## Canis lupus ENTPD3 (Ectonucleoside triphosphate diphosphohydrolase 3) [E2RE57]

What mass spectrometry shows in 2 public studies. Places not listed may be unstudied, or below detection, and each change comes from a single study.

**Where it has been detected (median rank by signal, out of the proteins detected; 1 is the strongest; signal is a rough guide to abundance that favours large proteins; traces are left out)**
- mammary tumor	rank 950 of 2000 (1 study)

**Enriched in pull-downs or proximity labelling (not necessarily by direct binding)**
- claudin 11 pull-down vs GFP alone — anti-GFP pull-downs from MDCK-C7 cells expressing tagged human claudins or GFP — 2.6× (n=4)
- claudin 14 pull-down vs GFP alone — anti-GFP pull-downs from MDCK-C7 cells expressing tagged human claudins or GFP — 3.3× (n=4)
- claudin 18.1 pull-down vs GFP alone — anti-GFP pull-downs from MDCK-C7 cells expressing tagged human claudins or GFP — 6.9× (n=4)
- claudin 18.2 pull-down vs GFP alone — anti-GFP pull-downs from MDCK-C7 cells expressing tagged human claudins or GFP — 2.7× (n=4); this study has 4 more such comparisons